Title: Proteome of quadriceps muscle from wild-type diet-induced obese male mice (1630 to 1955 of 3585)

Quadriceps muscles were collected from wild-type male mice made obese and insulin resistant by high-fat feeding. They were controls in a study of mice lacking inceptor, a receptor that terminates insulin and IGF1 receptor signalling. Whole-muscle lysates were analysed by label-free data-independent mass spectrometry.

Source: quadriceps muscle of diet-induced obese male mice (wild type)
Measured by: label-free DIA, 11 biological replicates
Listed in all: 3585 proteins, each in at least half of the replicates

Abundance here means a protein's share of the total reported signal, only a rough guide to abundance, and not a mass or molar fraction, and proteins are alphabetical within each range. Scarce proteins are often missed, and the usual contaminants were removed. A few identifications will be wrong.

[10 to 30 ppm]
2310061I04Rik Isoform of B8JJ69, RIKEN cDNA 2310061I04 gene
4931406C07Rik Ester hydrolase C11orf54 homolog
Abcb8 Mitochondrial potassium channel ATP-binding subunit
Abcd2 ATP-binding cassette sub-family D member 2
Abce1 ATP-binding cassette sub-family E member 1
Abcf1 ATP-binding cassette sub-family F member 1
Acad11 Acyl-CoA dehydrogenase family member 11
Acly ATP-citrate synthase
Acp6 Lysophosphatidic acid phosphatase type 6
Acsf3 Malonate--CoA ligase ACSF3, mitochondrial
Actr10 Actin-related protein 10
Actr1b Beta-centractin
Agk Acylglycerol kinase, mitochondrial
Ahsg Alpha-2-HS-glycoprotein
Akt2 RAC-beta serine/threonine-protein kinase
Aldh1l1 Cytosolic 10-formyltetrahydrofolate dehydrogenase
Aldh3a2 Aldehyde dehydrogenase family 3 member A2
Anxa1 Annexin A1
Anxa3 Annexin A3
Anxa4 Annexin A4
Ap1m1 AP-1 complex subunit mu-1
Ap2b1 AP-2 complex subunit beta
Apoc3 Isoform of P33622, Apolipoprotein C-III
Arl1 ADP-ribosylation factor-like protein 1
Asah1 Acid ceramidase
Asph Aspartyl/asparaginyl beta-hydroxylase
Ass1 Argininosuccinate synthase
Atp13a1 Endoplasmic reticulum transmembrane helix translocase
Atp2b1 Plasma membrane calcium-transporting ATPase 1
Atp6v1e1 V-type proton ATPase subunit E 1
Atp8a1 Phospholipid-transporting ATPase IA
Atxn10 Ataxin-10
Bag2 BAG family molecular chaperone regulator 2
Bag6 Large proline-rich protein BAG6
Bcar1 Breast cancer anti-estrogen resistance protein 1
Bclaf1 Bcl-2-associated transcription factor 1
Bcs1l Mitochondrial chaperone BCS1
Bhmt Betaine--homocysteine S-methyltransferase 1
Bpnt2 Golgi-resident adenosine 3',5'-bisphosphate 3'-phosphatase
Bsdc1 BSD domain-containing protein 1
C1qbp Isoform of O35658, Complement component 1 Q subcomponent-binding protein, mitochondrial
C7 Complement component C7
Cacybp Calcyclin-binding protein
Cars1 Cysteine--tRNA ligase, cytoplasmic
Cast Calpastatin
Ccdc124 Coiled-coil domain-containing protein 124
Ccdc25 Coiled-coil domain-containing protein 25
Cd99l2 CD99 antigen-like protein 2
Cdc42ep1 Isoform of Q91W92, CRIB domain-containing protein
Cdv3 Protein CDV3
Cep131 Centrosomal protein of 131 kDa
Cisd2 CDGSH iron-sulfur domain-containing protein 2
Clpx ATP-dependent clpX-like chaperone, mitochondrial
Clu Clusterin
Cmc2 COX assembly mitochondrial protein 2 homolog
Cnksr1 Connector enhancer of kinase suppressor of Ras 1
Cnp 2',3'-cyclic-nucleotide 3'-phosphodiesterase
Col11a1 Collagen alpha-1(XI) chain
Copb1 Coatomer subunit beta
Cops4 COP9 signalosome complex subunit 4
Cpne1 Copine-1
Cpne3 Copine-3
Cps1 Carbamoyl-phosphate synthase [ammonia], mitochondrial
Crot Peroxisomal carnitine O-octanoyltransferase
Csnk1a1 Casein kinase I isoform alpha
Cspg4 Chondroitin sulfate proteoglycan 4
Cst3 Cystatin-C
Ctnna1 Catenin alpha-1
Ctsl Procathepsin L
Cttn Src substrate cortactin
Cyp2e1 Cytochrome P450 2E1
Cyp4b1 Cytochrome P450 4B1
Dab2 Disabled homolog 2
Dap3 Small ribosomal subunit protein mS29
Dcaf8 DDB1- and CUL4-associated factor 8
Ddx19b RNA helicase
Ddx25 ATP-dependent RNA helicase DDX25
Deptor DEP domain-containing mTOR-interacting protein
Dhx9 ATP-dependent RNA helicase A
Dis3l2 DIS3-like exonuclease 2
Dnaja3 DnaJ homolog subfamily A member 3, mitochondrial
Dnajb4 DnaJ homolog subfamily B member 4
Dnase1l1 Deoxyribonuclease-1-like 1
Dpep1 Dipeptidase 1
Dpp9 Dipeptidyl peptidase 9
Ebp 3-beta-hydroxysteroid-Delta(8),Delta(7)-isomerase
Echdc3 Enoyl-CoA hydratase domain-containing protein 3, mitochondrial
Efhd2 Isoform of Q9D8Y0, EF-hand domain-containing protein D2
Eif2a Eukaryotic translation initiation factor 2A
Eif2b5 Translation initiation factor eIF2B subunit epsilon
Eif3b Eukaryotic translation initiation factor 3 subunit B
Eif3d Eukaryotic translation initiation factor 3 subunit D
Eif3f Eukaryotic translation initiation factor 3 subunit F
Eif3j1/Eif3j2 Eukaryotic translation initiation factor 3 subunit J-A
Eif3m Eukaryotic translation initiation factor 3 subunit M
Eif4ebp1 Eukaryotic translation initiation factor 4E-binding protein 1
Emc2 ER membrane protein complex subunit 2
Emc9 ER membrane protein complex subunit 9
ENSMUSG00000116563 Predicted gene, 56451
Epb41l3 Band 4.1-like protein 3
Ephx1 Epoxide hydrolase 1
Epm2aip1 EPM2A-interacting protein 1
Eps15 Epidermal growth factor receptor substrate 15
Ergic1 Endoplasmic reticulum-Golgi intermediate compartment protein 1
Eri3 ERI1 exoribonuclease 3
Esyt2 Extended synaptotagmin-2
Fabp5 Fatty acid-binding protein 5
FAM120A Constitutive coactivator of PPAR-gamma-like protein 1
Fbxo6 F-box only protein 6
Fetub Fetuin-B
Flii Protein flightless-1 homolog
Flnb Filamin-B
Fyco1 FYVE and coiled-coil domain-containing protein 1
G3bp2 Ras GTPase-activating protein-binding protein 2
Ganab Neutral alpha-glucosidase AB
Gcdh Glutaryl-CoA dehydrogenase, mitochondrial
Gcn1 Stalled ribosome sensor GCN1
Ggact Gamma-glutamylaminecyclotransferase
Git2 Isoform of Q9JLQ2, ARF GTPase-activating protein GIT2
Glg1 Golgi apparatus protein 1
Glrx Glutaredoxin-1
Glrx2 Glutaredoxin-2, mitochondrial
Gls Glutaminase kidney isoform, mitochondrial
Gnai2 Guanine nucleotide-binding protein G(i) subunit alpha-2
Gnas Guanine nucleotide-binding protein G(s) subunit alpha isoforms XLas
Gnmt Glycine N-methyltransferase
Golga3 Golgin subfamily A member 3
Gpt Alanine aminotransferase 1
Gpt2 Alanine aminotransferase 2
Grn Progranulin
Hddc2 5'-deoxynucleotidase HDDC2
Hdhd5 Haloacid dehalogenase-like hydrolase domain-containing 5
Hgs Hepatocyte growth factor-regulated tyrosine kinase substrate
Hnrnpc Heterogeneous nuclear ribonucleoproteins C1/C2
Hnrnpm Heterogeneous nuclear ribonucleoprotein M
Hpd 4-hydroxyphenylpyruvate dioxygenase
Hras GTPase HRas
Hsd17b13 17-beta-hydroxysteroid dehydrogenase 13
Hsd17b4 Peroxisomal multifunctional enzyme type 2
Hspa4 Isoform of Q61316, Heat shock 70 kDa protein 4
Htatip2 Protein HTATIP2
Hypk Huntingtin-interacting protein K
Iba57 Iron-sulfur cluster assembly factor IBA57, mitochondrial
Igfn1 Immunoglobulin-like and fibronectin type III domain-containing protein 1
Igha Isoform of A0A0A6YXW6, Immunoglobulin heavy constant alpha
Impdh2 Inosine-5'-monophosphate dehydrogenase 2
Insr Insulin receptor
Irgm1 Immunity-related GTPase family M protein 1
Itgav Integrin alpha-V
Itgb1 Integrin beta-1
Itgb1bp2 Integrin beta-1-binding protein 2
Itih4 Inter alpha-trypsin inhibitor, heavy chain 4
Itsn1 Intersectin-1
Jsrp1 Junctional sarcoplasmic reticulum protein 1
Kif5b Kinesin-1 heavy chain
Lamp1 Lysosome-associated membrane glycoprotein 1
Lamtor1 Ragulator complex protein LAMTOR1
Lancl2 LanC-like protein 2
Lars1 Leucine--tRNA ligase, cytoplasmic
Limch1 LIM and calponin homology domains-containing protein 1
Lims2 LIM and senescent cell antigen-like-containing domain protein 2
Lrpap1 Alpha-2-macroglobulin receptor-associated protein
Lrrc39 Leucine-rich repeat-containing protein 39
Lrrc47 Leucine-rich repeat-containing protein 47
Man2c1 Alpha-mannosidase 2C1
Maoa Amine oxidase [flavin-containing] A
Mapda N6-Methyl-AMP deaminase
Mapre2 Microtubule-associated protein RP/EB family member 2
Marchf5 E3 ubiquitin-protein ligase MARCHF5
Mbnl2 Muscleblind-like protein 2
Mecr Enoyl-[acyl-carrier-protein] reductase, mitochondrial
Mfap5 Microfibrillar-associated protein 5
Mff Mitochondrial fission factor
Mfn1 Mitofusin-1
Mgst3 Glutathione S-transferase 3, mitochondrial
Mia2 Melanoma inhibitory activity protein 2
Mmaa Methylmalonic aciduria type A homolog, mitochondrial
Mmut Methylmalonyl-CoA mutase, mitochondrial
Mrpl10 Large ribosomal subunit protein uL10m
Mrpl3 Large ribosomal subunit protein uL3m
Mrpl39 Large ribosomal subunit protein mL39
Mrpl53 Large ribosomal subunit protein mL53
Mrps28 Small ribosomal subunit protein bS1m
Mrps34 Small ribosomal subunit protein mS34
Mrps5 Small ribosomal subunit protein uS5m
Mrps9 Small ribosomal subunit protein uS9m
Msrb2 Methionine-R-sulfoxide reductase B2, mitochondrial
Mtarc2 Mitochondrial amidoxime reducing component 2
Mtor Serine/threonine-protein kinase mTOR
Mul1 Mitochondrial ubiquitin ligase activator of NFKB 1
Mup14 Isoform of A2CEK7, Lipocln_cytosolic_FA-bd_dom domain-containing protein
Mycbp2 E3 ubiquitin-protein ligase MYCBP2
Myo1d Unconventional myosin-Id
Myo6 Isoform of Q64331, Unconventional myosin-6
Naa50 N-alpha-acetyltransferase 50
Naalad2 N-acetylated-alpha-linked acidic dipeptidase 2
Nars2 Asparaginyl-tRNA synthetase
Ncln BOS complex subunit NCLN
Ndufaf2 NADH dehydrogenase [ubiquinone] 1 alpha subcomplex assembly factor 2
Ndufaf3 NADH dehydrogenase [ubiquinone] 1 alpha subcomplex assembly factor 3
Npl N-acetylneuraminate lyase
Nt5dc3 5'-nucleotidase domain-containing protein 3
Nub1 NEDD8 ultimate buster 1
Nudc Nuclear migration protein nudC
Odr4 Protein odr-4 homolog
Osbpl9 Oxysterol-binding protein-related protein 9
Otud4 OTU domain-containing protein 4
Paip1 Isoform of Q8VE62, MIF4G domain-containing protein
Pam16 Mitochondrial import inner membrane translocase subunit TIM16
Parva Alpha-parvin
Pcnp PEST proteolytic signal-containing nuclear protein
Pcyt2 Ethanolamine-phosphate cytidylyltransferase
Pdlim1 PDZ and LIM domain protein 1
Pfkfb1 6-phosphofructo-2-kinase/fructose-2,6-bisphosphatase 1
Phospho1 Phosphoethanolamine/phosphocholine phosphatase
Pigk GPI-anchor transamidase
Pip4k2a Phosphatidylinositol 5-phosphate 4-kinase type-2 alpha
Pitrm1 Presequence protease, mitochondrial
Pkia cAMP-dependent protein kinase inhibitor alpha
Plaat3 Phospholipase A and acyltransferase 3
Plcd4 1-phosphatidylinositol 4,5-bisphosphate phosphodiesterase delta-4
Plcl2 Inactive phospholipase C-like protein 2
Plekhg3 Pleckstrin homology domain-containing family G member 3
Ppcs Phosphopantothenate--cysteine ligase
Ppid Peptidyl-prolyl cis-trans isomerase D
Ppp1cc Serine/threonine-protein phosphatase PP1-gamma catalytic subunit
Prob1 DUF4585 domain-containing protein
Prpsap1 Phosphoribosyl pyrophosphate synthase-associated protein 1
Prune2 Protein prune homolog 2
Psmd4 26S proteasome non-ATPase regulatory subunit 4
Psmd5 26S proteasome non-ATPase regulatory subunit 5
Psph Phosphoserine phosphatase
Ptbp1 Polypyrimidine tract-binding protein 1
Ptges2 Prostaglandin E synthase 2
Ptgr2 Prostaglandin reductase 2
Ptrh2 Peptidyl-tRNA hydrolase 2, mitochondrial
Rab2a Ras-related protein Rab-2A
Rab5b Ras-related protein Rab-5B
Rabgef1 Rab5 GDP/GTP exchange factor
Ralb Ras-related protein Ral-B
Rbbp4 Histone-binding protein RBBP4
Rbbp9 Serine hydrolase RBBP9
Rbm24/Rbm38 RNA-binding protein 24
Retreg1 Reticulophagy regulator 1
Rexo2 Oligoribonuclease, mitochondrial
Rgn Regucalcin
Rhot2 Mitochondrial Rho GTPase 2
Rilpl1 RILP-like protein 1
Rnf114 E3 ubiquitin-protein ligase RNF114
Rock2 Isoform of P70336, Rho-associated protein kinase
Rpl13a Large ribosomal subunit protein uL13
Rps14 Small ribosomal subunit protein uS11
Rps27l Small ribosomal subunit protein eS27-like
Rrbp1 Isoform of Q99PL5, Rib_recp_KP_reg domain-containing protein
Rsu1 Ras suppressor protein 1
Ruvbl1 RuvB-like 1
Ruvbl2 RuvB-like 2
S100a6 Protein S100-A6
Saa4 Serum amyloid A-4 protein
Sacs Sacsin
Sbds Ribosome maturation protein SBDS
Scrn2 Secernin-2
Sec23b Protein transport protein Sec23B
Sec63 Translocation protein SEC63 homolog
Septin10 Septin-10
Septin7 Septin-7
Septin9 Septin-9
Serpina3n Serine protease inhibitor A3N
Serping1 Plasma protease C1 inhibitor
Sf3b3 Splicing factor 3B subunit 3
Sfpq Splicing factor, proline- and glutamine-rich
Sh3glb2 Endophilin-B2
Shmt1 Serine hydroxymethyltransferase, cytosolic
Slc25a13 Electrogenic aspartate/glutamate antiporter SLC25A13, mitochondrial
Slc25a35 Solute carrier family 25 member 35
Slc41a3 Solute carrier family 41 member 3
Smtn Smoothelin
Smu1 WD40 repeat-containing protein SMU1
Snu13 NHP2-like protein 1
Snx1 Isoform of Q9WV80, Sorting nexin-1
Snx5 Sorting nexin-5
Spcs2 Signal peptidase complex subunit 2
Sra1 Steroid receptor RNA activator 1
Srsf3 Serine/arginine-rich splicing factor 3
St13 Hsc70-interacting protein
Stat3 Signal transducer and activator of transcription 3
Steap4 Metalloreductase STEAP4
Tbc1d1 TBC1 domain family member 1
Tbcel Tubulin-specific chaperone cofactor E-like protein
Tefm Transcription elongation factor, mitochondrial
Tex264 Testis-expressed protein 264 homolog
Tiprl TIP41-like protein
Tmcc1 Transmembrane and coiled-coil domains protein 1
Tmed4 Transmembrane emp24 domain-containing protein 4
Tmem177 Transmembrane protein 177
Tmem43 Transmembrane protein 43
Tmsb4x Thymosin beta-4
Tpd52l2 Isoform of Q9CYZ2, Tumor protein D54
Tppp3 Tubulin polymerization-promoting protein family member 3
Tpr Nucleoprotein TPR
Trap1 Heat shock protein 75 kDa, mitochondrial
Trim54 Tripartite motif-containing protein 54
Trmt112 Multifunctional methyltransferase subunit TRM112-like protein
Tsn Translin
Uaca Uveal autoantigen with coiled-coil domains and ankyrin repeats
Ube2k Ubiquitin-conjugating enzyme E2 K
Ubl3 Ubiquitin-like protein 3
Uchl1 Ubiquitin carboxyl-terminal hydrolase isozyme L1
Unc45b Protein unc-45 homolog B
Upf1 Regulator of nonsense transcripts 1
Uros Uroporphyrinogen-III synthase
Uso1 General vesicular transport factor p115
Usp10 Ubiquitin carboxyl-terminal hydrolase 10
Usp24 Ubiquitin carboxyl-terminal hydrolase 24
Vbp1 Prefoldin subunit 3
Vcan Versican core protein
Vps26b Vacuolar protein sorting-associated protein 26B
Vps45 Vacuolar protein sorting-associated protein 45
Vps4a Vacuolar protein sorting-associated protein 4A
Wfs1 Wolframin
Xdh Xanthine dehydrogenase/oxidase
Xirp2 Xin actin-binding repeat-containing protein 2
Xpnpep1 Xaa-Pro aminopeptidase 1
Xpo7 Exportin-7
Ykt6 Synaptobrevin homolog YKT6
Zmpste24 CAAX prenyl protease 1 homolog